T-complex protein 1 subunit epsilon (CCT5), Macaca mulatta [A0A1D5Q8I4]

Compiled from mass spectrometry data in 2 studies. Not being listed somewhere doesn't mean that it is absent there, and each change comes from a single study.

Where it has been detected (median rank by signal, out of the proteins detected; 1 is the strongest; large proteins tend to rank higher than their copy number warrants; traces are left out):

- hypothalamus | rank 480 of 6100 (1 study)
- adrenal gland | rank 560 of 7100 (1 study)
- spleen | rank 540 of 6400 (1 study)
- supramarginal gyrus | rank 540 of 6200 (1 study)
- superior temporal gyrus | rank 540 of 6000 (1 study)
- hippocampus | rank 570 of 5800 (1 study)
- duodenum | rank 590 of 5900 (1 study)
- stomach | rank 640 of 6600 (1 study)
- pituitary gland | rank 740 of 7200 (1 study)
- fallopian tube | rank 700 of 6400 (1 study)
- frontal pole | rank 690 of 6000 (1 study)
- cecum | rank 770 of 6500 (1 study)
- thymus | rank 800 of 6800 (1 study)
- liver | rank 690 of 4900 (1 study)
- ileocecum | rank 780 of 5300 (1 study)
- kidney | rank 870 of 5900 (1 study)
- femoral artery | rank 680 of 3500 (1 study)
- aortic arch | rank 820 of 4800 (1 study)
- skin of back | rank 860 of 5300 (1 study)
- ovary | rank 810 of 4400 (1 study)
- uterus | rank 870 of 4800 (1 study)
- dorsolateral prefrontal cortex | rank 420 of 1100 (1 study)
- lung | rank 1100 of 6200 (1 study)
- femoral vein | rank 830 of 3300 (1 study)
- thyroid gland | rank 1000 of 5000 (1 study)
- carotid artery | rank 1000 of 4500 (1 study)
- entorhinal cortex | rank 560 of 1300 (1 study)
- primary visual cortex | rank 560 of 1200 (1 study)
- pancreas | rank 1600 of 5300 (1 study)
- skeletal muscle | rank 1100 of 2000 (1 study)
- facial skin | rank 1400 of 3400 (1 study)
- heart | rank 1500 of 3300 (1 study)